## Neurospora crassa Carboxypeptidase s (NCU11129)

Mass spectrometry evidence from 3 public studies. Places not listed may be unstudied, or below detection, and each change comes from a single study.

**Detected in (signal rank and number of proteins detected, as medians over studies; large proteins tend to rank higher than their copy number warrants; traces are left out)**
- mycelium; no. 370 of 3600 (1 study)
- conidia; no. 850 of 3600 (1 study)
- cultured cells; no. 1200 of 3200 (2 studies, 750 to 1700)